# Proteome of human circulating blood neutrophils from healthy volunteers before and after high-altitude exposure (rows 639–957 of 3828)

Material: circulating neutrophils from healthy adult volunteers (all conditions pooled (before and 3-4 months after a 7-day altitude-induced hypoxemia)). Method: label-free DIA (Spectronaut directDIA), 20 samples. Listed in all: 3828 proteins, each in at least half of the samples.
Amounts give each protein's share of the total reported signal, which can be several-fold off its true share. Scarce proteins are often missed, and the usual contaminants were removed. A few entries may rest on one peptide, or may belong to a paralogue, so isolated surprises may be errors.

| Gene name | Protein name | Abundance (ppm) |
| --- | --- | --- |
| CA4 | Carbonic anhydrase 4 | 85 |
| GUSB | Beta-glucuronidase | 85 |
| VAPA | Vesicle-associated membrane protein-associated protein A | 84 |
| PPP1R12A | Protein phosphatase 1 regulatory subunit 12A | 84 |
| PPP3CA | Protein phosphatase 3 catalytic subunit alpha | 84 |
| COMT | Catechol O-methyltransferase | 84 |
| MYO9B | Unconventional myosin-IXb | 84 |
| TST | Thiosulfate sulfurtransferase | 83 |
| KCNAB2 | Voltage-gated potassium channel subunit beta-2 | 83 |
| SIGLEC14 | Sialic acid-binding Ig-like lectin 14 | 83 |
| THEMIS2 | Protein THEMIS2 | 83 |
| ATG3 | Ubiquitin-like-conjugating enzyme ATG3 | 83 |
| SEC22B | Vesicle-trafficking protein SEC22b | 83 |
| ASAP1 | Arf-GAP with SH3 domain, ANK repeat and PH domain-containing protein 1 | 83 |
| FUBP1 | Far upstream element-binding protein 1 | 82 |
| ARPC1A | Actin-related protein 2/3 complex subunit 1A | 82 |
| OTUB1 | Ubiquitin thioesterase OTUB1 | 82 |
| BID | BH3-interacting domain death agonist | 82 |
| TXNRD1 | Thioredoxin reductase 1, cytoplasmic | 82 |
| ADD3 | Gamma-adducin | 81 |
| CTSZ | Cathepsin Z | 81 |
| GNS | N-acetylglucosamine-6-sulfatase | 81 |
| RAB1B | Ras-related protein Rab-1B | 81 |
| PTGES3 | Prostaglandin E synthase 3 | 81 |
| DDX3X | ATP-dependent RNA helicase DDX3X | 80 |
| ILF2 | Interleukin enhancer-binding factor 2 | 80 |
| RPSA | Small ribosomal subunit protein uS2 | 80 |
| MME | Neprilysin | 80 |
| VPS29 | Vacuolar protein sorting-associated protein 29 | 80 |
| GMIP | GEM-interacting protein | 80 |
| LILRA3 | Leukocyte immunoglobulin-like receptor subfamily A member 3 | 80 |
| NNT | NAD(P) transhydrogenase, mitochondrial | 80 |
| ATIC | Bifunctional purine biosynthesis protein ATIC | 79 |
| PSMD13 | 26S proteasome non-ATPase regulatory subunit 13 | 79 |
| SNRPD3 | Small nuclear ribonucleoprotein Sm D3 | 79 |
| IGHG1 | Immunoglobulin heavy constant gamma 1 | 79 |
| PLEKHO2 | Pleckstrin homology domain-containing family O member 2 | 79 |
| EIF6 | Eukaryotic translation initiation factor 6 | 79 |
| IARS1 | Isoleucine--tRNA ligase, cytoplasmic | 79 |
| LYPLA1 | Acyl-protein thioesterase 1 | 79 |
| SNX27 | Sorting nexin-27 | 79 |
| PHB2 | Prohibitin-2 | 78 |
| EML2 | Echinoderm microtubule-associated protein-like 2 | 78 |
| YWHAG | 14-3-3 protein gamma | 78 |
| VNN1 | Pantetheinase | 78 |
| DPYSL2 | Dihydropyrimidinase-related protein 2 | 78 |
| GBP2 | Guanylate-binding protein 2 | 78 |
| VPS26A | Vacuolar protein sorting-associated protein 26A | 78 |
| RPS4X | Small ribosomal subunit protein eS4, X isoform | 78 |
| STX7 | Syntaxin-7 | 77 |
| EIF3B | Eukaryotic translation initiation factor 3 subunit B | 77 |
| ITGAL | Integrin alpha-L | 77 |
| BCAP31 | B-cell receptor-associated protein 31 | 77 |
| FGD3 | FYVE, RhoGEF and PH domain-containing protein 3 | 77 |
| PSMA2 | Proteasome subunit alpha type-2 | 77 |
| RASSF2 | Ras association domain-containing protein 2 | 76 |
| HVCN1 | Voltage-gated hydrogen channel 1 | 76 |
| PSMB3 | Proteasome subunit beta type-3 | 76 |
| SIGLEC5 | Sialic acid-binding Ig-like lectin 5 | 76 |
| TTLL12 | Tubulin--tyrosine ligase-like protein 12 | 75 |
| CAB39 | Calcium-binding protein 39 | 75 |
| PSMD1 | 26S proteasome non-ATPase regulatory subunit 1 | 75 |
| PLS3 | Plastin-3 | 75 |
| LAMTOR1 | Ragulator complex protein LAMTOR1 | 75 |
| PDIA4 | Protein disulfide-isomerase A4 | 75 |
| U2AF2 | Splicing factor U2AF 65 kDa subunit | 75 |
| GPD2 | Glycerol-3-phosphate dehydrogenase, mitochondrial | 74 |
| ACTN2 | Alpha-actinin-2 | 74 |
| ALAD | Delta-aminolevulinic acid dehydratase | 73 |
| PPM1B | Protein phosphatase 1B | 73 |
| USP5 | Ubiquitin carboxyl-terminal hydrolase 5 | 73 |
| TF | Serotransferrin | 73 |
| C5AR1 | C5a anaphylatoxin chemotactic receptor 1 | 73 |
| DEF6 | Differentially expressed in FDCP 6 homolog | 73 |
| VDAC2 | Non-selective voltage-gated ion channel VDAC2 | 73 |
| HSD17B4 | Peroxisomal multifunctional enzyme type 2 | 72 |
| PRDX1 | Peroxiredoxin-1 | 72 |
| HSPE1 | 10 kDa heat shock protein, mitochondrial | 72 |
| PSMC2 | 26S proteasome regulatory subunit 7 | 72 |
| ADD1 | Alpha-adducin | 72 |
| ALYREF | THO complex subunit 4 | 72 |
| AGTRAP | Type-1 angiotensin II receptor-associated protein | 72 |
| SCP2 | Sterol carrier protein 2 | 71 |
| SOD1 | Superoxide dismutase [Cu-Zn] | 71 |
| RANBP1 | Ran-specific GTPase-activating protein | 71 |
| TOP2B | DNA topoisomerase 2-beta | 71 |
| ACAT1 | Acetyl-CoA acetyltransferase, mitochondrial | 71 |
| PREP | Prolyl endopeptidase | 71 |
| RCC2 | Protein RCC2 | 71 |
| TUBA1C | Tubulin alpha-1C chain | 71 |
| PRPF8 | Pre-mRNA-processing-splicing factor 8 | 71 |
| SNX3 | Sorting nexin-3 | 71 |
| PSMB2 | Proteasome subunit beta type-2 | 70 |
| EIF2S3 | Eukaryotic translation initiation factor 2 subunit 3 | 70 |
| CD59 | CD59 glycoprotein | 70 |
| ACADVL | Very long-chain specific acyl-CoA dehydrogenase, mitochondrial | 70 |
| GNAQ | Guanine nucleotide-binding protein G(q) subunit alpha | 70 |
| RPL4 | Large ribosomal subunit protein uL4 | 70 |
| PML | Protein PML | 70 |
| ESYT1 | Extended synaptotagmin-1 | 70 |
| ESYT2 | Extended synaptotagmin-2 | 70 |
| PTMA | Prothymosin alpha | 69 |
| HNRNPR | Heterogeneous nuclear ribonucleoprotein R | 69 |
| UBE2I | SUMO-conjugating enzyme UBC9 | 69 |
| KIF5B | Kinesin-1 heavy chain | 69 |
| PARVG | Gamma-parvin | 68 |
| LAMTOR3 | Ragulator complex protein LAMTOR3 | 68 |
| FCGR3B | Low affinity immunoglobulin gamma Fc region receptor III-B | 68 |
| HEXA | Beta-hexosaminidase subunit alpha | 68 |
| ACOX1 | Peroxisomal acyl-coenzyme A oxidase 1 | 68 |
| PSMC3 | 26S proteasome regulatory subunit 6A | 68 |
| FCAR | Immunoglobulin alpha Fc receptor | 68 |
| SARNP | SAP domain-containing ribonucleoprotein | 68 |
| PRPS1 | Ribose-phosphate pyrophosphokinase 1 | 67 |
| AP1G1 | AP-1 complex subunit gamma-1 | 67 |
| MAPK3 | Mitogen-activated protein kinase 3 | 67 |
| GSTM1 | Glutathione S-transferase Mu 1 | 67 |
| FEN1 | Flap endonuclease 1 | 67 |
| SASH3 | SAM and SH3 domain-containing protein 3 | 67 |
| ST13 | Hsc70-interacting protein | 67 |
| NFKB1 | Nuclear factor NF-kappa-B p105 subunit | 67 |
| ABI1 | Abl interactor 1 | 67 |
| RPL7A | Large ribosomal subunit protein eL8 | 67 |
| GLOD4 | Glyoxalase domain-containing protein 4 | 67 |
| ADGRE5 | Adhesion G protein-coupled receptor E5 | 66 |
| ANKRD44 | Serine/threonine-protein phosphatase 6 regulatory ankyrin repeat subunit B | 66 |
| ADISSP | Adipose-secreted signaling protein | 66 |
| VDAC1 | Non-selective voltage-gated ion channel VDAC1 | 66 |
| ADGRG3 | Adhesion G protein-coupled receptor G3 | 66 |
| EIF4A3 | Eukaryotic initiation factor 4A-III | 66 |
| PSMD11 | 26S proteasome non-ATPase regulatory subunit 11 | 66 |
| CBL | E3 ubiquitin-protein ligase CBL | 66 |
| HINT1 | Adenosine 5'-monophosphoramidase HINT1 | 66 |
| STAT5A | Signal transducer and activator of transcription 5A | 66 |
| OLA1 | Obg-like ATPase 1 | 65 |
| AP2A1 | AP-2 complex subunit alpha-1 | 65 |
| DHX15 | ATP-dependent RNA helicase DHX15 | 65 |
| NMI | N-myc-interactor | 65 |
| TARS1 | Threonine--tRNA ligase 1, cytoplasmic | 65 |
| FCGR2A | Low affinity immunoglobulin gamma Fc region receptor II-a | 65 |
| GLRX | Glutaredoxin-1 | 65 |
| ABRACL | Costars family protein ABRACL | 65 |
| TPP2 | Tripeptidyl-peptidase 2 | 65 |
| SPN | Leukosialin | 65 |
| PHB1 | Prohibitin 1 | 65 |
| RPS8 | Small ribosomal subunit protein eS8 | 65 |
| PSMC6 | 26S proteasome regulatory subunit 10B | 64 |
| POTEF | POTE ankyrin domain family member F | 64 |
| MBOAT7 | Membrane-bound acylglycerophosphatidylinositol O-acyltransferase MBOAT7 | 64 |
| HEBP2 | Heme-binding protein 2 | 64 |
| SVIL | Supervillin | 64 |
| RAB6A | Ras-related protein Rab-6A | 64 |
| TES | Testin | 64 |
| USP15 | Ubiquitin carboxyl-terminal hydrolase 15 | 63 |
| RPS18 | Small ribosomal subunit protein uS13 | 63 |
| SIRT5 | NAD-dependent protein deacylase sirtuin-5, mitochondrial | 63 |
| UBA6 | Ubiquitin-like modifier-activating enzyme 6 | 63 |
| GNAS | Guanine nucleotide-binding protein G(s) subunit alpha isoforms short | 63 |
| GART | Trifunctional purine biosynthetic protein adenosine-3 | 63 |
| FYB1 | FYN-binding protein 1 | 63 |
| HSD17B10 | 3-hydroxyacyl-CoA dehydrogenase type-2 | 63 |
| ASRGL1 | Isoaspartyl peptidase/L-asparaginase | 63 |
| GBP1 | Guanylate-binding protein 1 | 63 |
| STEAP4 | Metalloreductase STEAP4 | 63 |
| RNASET2 | Ribonuclease T2 | 63 |
| DYNC1LI1 | Cytoplasmic dynein 1 light intermediate chain 1 | 63 |
| RIPOR2 | Rho family-interacting cell polarization regulator 2 | 62 |
| SARS1 | Serine--tRNA ligase, cytoplasmic | 62 |
| PAICS | Bifunctional phosphoribosylaminoimidazole carboxylase/phosphoribosylaminoimidazole succinocarboxamide synthetase | 62 |
| CTSA | Lysosomal protective protein | 62 |
| RPLP0 | Large ribosomal subunit protein uL10 | 62 |
| MSRA | Mitochondrial peptide methionine sulfoxide reductase | 62 |
| PSTPIP1 | Proline-serine-threonine phosphatase-interacting protein 1 | 62 |
| SERPINA3 | Alpha-1-antichymotrypsin | 62 |
| EIF4G2 | Eukaryotic translation initiation factor 4 gamma 2 | 62 |
| LMAN1 | Protein ERGIC-53 | 62 |
| ATP11B | Phospholipid-transporting ATPase IF | 62 |
| CSE1L | Exportin-2 | 62 |
| RPS2 | Small ribosomal subunit protein uS5 | 62 |
| DNAJB11 | DnaJ homolog subfamily B member 11 | 61 |
| YARS1 | Tyrosine--tRNA ligase, cytoplasmic | 61 |
| SYPL1 | Synaptophysin-like protein 1 | 61 |
| SND1 | Staphylococcal nuclease domain-containing protein 1 | 61 |
| EWSR1 | RNA-binding protein EWS | 61 |
| EFTUD2 | 116 kDa U5 small nuclear ribonucleoprotein component | 61 |
| PACSIN2 | Protein kinase C and casein kinase substrate in neurons protein 2 | 61 |
| TRIM25 | E3 ubiquitin/ISG15 ligase TRIM25 | 61 |
| SF3B1 | Splicing factor 3B subunit 1 | 61 |
| MCU | Calcium uniporter protein, mitochondrial | 60 |
| SIPA1 | Signal-induced proliferation-associated protein 1 | 60 |
| MT-CO2 | Cytochrome c oxidase subunit 2 | 60 |
| NQO2 | Ribosyldihydronicotinamide dehydrogenase [quinone] | 60 |
| DSP | Desmoplakin | 60 |
| RAP2B | Ras-related protein Rap-2b | 60 |
| RALY | RNA-binding protein Raly | 60 |
| TMED10 | Transmembrane emp24 domain-containing protein 10 | 60 |
| RASGRP2 | RAS guanyl-releasing protein 2 | 60 |
| SUMO3 | Small ubiquitin-related modifier 3 | 60 |
| SNAP23 | Synaptosomal-associated protein 23 | 59 |
| SET | Protein SET | 59 |
| SEPTIN5 | Septin-5 | 59 |
| PRSS57 | Serine protease 57 | 59 |
| PDCD10 | Programmed cell death protein 10 | 59 |
| PTPA | Serine/threonine-protein phosphatase 2A activator | 59 |
| DDX39B | Spliceosome RNA helicase DDX39B | 59 |
| QPCT | Glutaminyl-peptide cyclotransferase | 59 |
| APPL1 | DCC-interacting protein 13-alpha | 59 |
| RASAL3 | RAS protein activator like-3 | 59 |
| ERP44 | Endoplasmic reticulum resident protein 44 | 59 |
| VRK1 | Serine/threonine-protein kinase VRK1 | 59 |
| COPG1 | Coatomer subunit gamma-1 | 59 |
| CNDP2 | Cytosolic non-specific dipeptidase | 59 |
| ADAM8 | Disintegrin and metalloproteinase domain-containing protein 8 | 58 |
| MMP25 | Matrix metalloproteinase-25 | 58 |
| TNFAIP8 | Tumor necrosis factor alpha-induced protein 8 | 58 |
| TMEM30A | Cell cycle control protein 50A | 58 |
| PSMB8 | Proteasome subunit beta type-8 | 58 |
| ATP6V1E1 | V-type proton ATPase subunit E 1 | 58 |
| AGTPBP1 | Cytosolic carboxypeptidase 1 | 58 |
| LGALS1 | Galectin-1 | 58 |
| WASF2 | Actin-binding protein WASF2 | 58 |
| MARCKS | Myristoylated alanine-rich C-kinase substrate | 58 |
| PIK3R1 | Phosphatidylinositol 3-kinase regulatory subunit alpha | 57 |
| RUVBL2 | RuvB-like 2 | 57 |
| SYTL1 | Synaptotagmin-like protein 1 | 57 |
| SLC25A24 | Mitochondrial adenyl nucleotide antiporter SLC25A24 | 57 |
| UQCRC2 | Cytochrome b-c1 complex subunit 2, mitochondrial | 57 |
| PPP1R7 | Protein phosphatase 1 regulatory subunit 7 | 57 |
| NANS | N-acetylneuraminate-9-phosphate synthase | 57 |
| BAG1 | BAG family molecular chaperone regulator 1 | 57 |
| DPP7 | Dipeptidyl peptidase 2 | 57 |
| PPP1CB | Serine/threonine-protein phosphatase PP1-beta catalytic subunit | 57 |
| ATP6V1C1 | V-type proton ATPase subunit C 1 | 57 |
| HNRNPUL1 | Heterogeneous nuclear ribonucleoprotein U-like protein 1 | 57 |
| CD44 | CD44 antigen | 57 |
| CRLF3 | Cytokine receptor-like factor 3 | 56 |
| RAP1A | Ras-related protein Rap-1A | 56 |
| TRIM21 | E3 ubiquitin-protein ligase TRIM21 | 56 |
| AMPD2 | AMP deaminase 2 | 56 |
| MATR3 | Matrin-3 | 56 |
| COX4I1 | Cytochrome c oxidase subunit 4 isoform 1, mitochondrial | 56 |
| CDC37 | Hsp90 co-chaperone Cdc37 | 56 |
| TOM1 | Target of Myb1 membrane trafficking protein | 56 |
| SLC25A5 | ADP/ATP translocase 2 | 56 |
| VDAC3 | Non-selective voltage-gated ion channel VDAC3 | 56 |
| SLC25A11 | Mitochondrial 2-oxoglutarate/malate carrier protein | 56 |
| CKAP4 | Cytoskeleton-associated protein 4 | 56 |
| SYNE2 | Nesprin-2 | 56 |
| SNRPB/SNRPN | Small nuclear ribonucleoprotein-associated proteins B and B' | 55 |
| DDB1 | DNA damage-binding protein 1 | 55 |
| GMFB | Glia maturation factor beta | 55 |
| EIF2AK2 | Interferon-induced, double-stranded RNA-activated protein kinase | 55 |
| SH3GL1 | Endophilin-A2 | 55 |
| UBR4 | E3 ubiquitin-protein ligase UBR4 | 55 |
| ADK | Adenosine kinase | 55 |
| CHMP4B | Charged multivesicular body protein 4b | 55 |
| CAMK2G | Calcium/calmodulin-dependent protein kinase type II subunit gamma | 55 |
| PSMD3 | 26S proteasome non-ATPase regulatory subunit 3 | 55 |
| DLD | Dihydrolipoyl dehydrogenase, mitochondrial | 55 |
| SSB | Lupus La protein | 55 |
| ARHGEF2 | Rho guanine nucleotide exchange factor 2 | 55 |
| HNRNPF | Heterogeneous nuclear ribonucleoprotein F | 55 |
| RPS3A | Small ribosomal subunit protein eS1 | 55 |
| TMX1 | Thioredoxin-related transmembrane protein 1 | 55 |
| FBP1 | Fructose-1,6-bisphosphatase 1 | 54 |
| PARP9 | Protein mono-ADP-ribosyltransferase PARP9 | 54 |
| PDS5B | Sister chromatid cohesion protein PDS5 homolog B | 54 |
| DDX1 | ATP-dependent RNA helicase DDX1 | 54 |
| TAF15 | TATA-binding protein-associated factor 2N | 54 |
| LARS1 | Leucine--tRNA ligase, cytoplasmic | 54 |
| ALDH9A1 | 4-trimethylaminobutyraldehyde dehydrogenase | 54 |
| AKR7A2 | Aflatoxin B1 aldehyde reductase member 2 | 54 |
| USP14 | Ubiquitin carboxyl-terminal hydrolase 14 | 54 |
| GNPDA1 | Glucosamine-6-phosphate deaminase 1 | 54 |
| NCSTN | Nicastrin | 53 |
| KRAS | GTPase KRas | 53 |
| SNRPD2 | Small nuclear ribonucleoprotein Sm D2 | 53 |
| LTB4R | Leukotriene B4 receptor 1 | 53 |
| BLVRB | Flavin reductase (NADPH) | 53 |
| SH3BP1 | SH3 domain-binding protein 1 | 53 |
| FAM107B | Protein FAM107B | 53 |
| CD47 | Leukocyte surface antigen CD47 | 53 |
| ACAA1 | 3-ketoacyl-CoA thiolase, peroxisomal | 53 |
| STAG2 | Cohesin subunit SA-2 | 53 |
| NARS1 | Asparagine--tRNA ligase, cytoplasmic | 52 |
| SRSF11 | Serine/arginine-rich splicing factor 11 | 52 |
| PECAM1 | Platelet endothelial cell adhesion molecule | 52 |
| PFKFB2 | 6-phosphofructo-2-kinase/fructose-2,6-bisphosphatase 2 | 52 |
| AP2A2 | AP-2 complex subunit alpha-2 | 52 |
| ADAM10 | Disintegrin and metalloproteinase domain-containing protein 10 | 52 |
| ILK | Scaffold protein ILK | 52 |
| AP2M1 | AP-2 complex subunit mu | 51 |
| TXNDC17 | Thioredoxin domain-containing protein 17 | 51 |
| PHKG2 | Phosphorylase b kinase gamma catalytic chain, liver/testis isoform | 51 |
| AIF1 | Allograft inflammatory factor 1 | 51 |
| MAN2B1 | Lysosomal alpha-mannosidase | 51 |
| GLYR1 | Cytokine-like nuclear factor N-PAC | 51 |
| TPR | Nucleoprotein TPR | 50 |
| HNRNPAB | Heterogeneous nuclear ribonucleoprotein A/B | 50 |
| IRAK3 | Interleukin-1 receptor-associated kinase 3 | 50 |
| SLC16A3 | Monocarboxylate transporter 4 | 50 |
| ACOT8 | Acyl-coenzyme A thioesterase 8 | 50 |
| HM13 | Signal peptide peptidase | 50 |
| TNPO1 | Transportin-1 | 50 |
| TOLLIP | Toll-interacting protein | 50 |
| SF3B2 | Splicing factor 3B subunit 2 | 50 |
| RARS1 | Arginine--tRNA ligase, cytoplasmic | 49 |
| ERAP1 | Endoplasmic reticulum aminopeptidase 1 | 49 |
| KHSRP | Far upstream element-binding protein 2 | 49 |
| RPL12 | Large ribosomal subunit protein uL11 | 49 |
| AGFG1 | Arf-GAP domain and FG repeat-containing protein 1 | 49 |
| ANKRD13A | Ankyrin repeat domain-containing protein 13A | 49 |
| CDV3 | Protein CDV3 homolog | 49 |
| SEC23A | Protein transport protein Sec23A | 49 |
| SP110 | Sp110 nuclear body protein | 49 |
| GIT2 | ARF GTPase-activating protein GIT2 | 49 |
| FCER1G | High affinity immunoglobulin epsilon receptor subunit gamma | 49 |
| RBM14 | RNA-binding protein 14 | 49 |
| CREG1 | Protein CREG1 | 48 |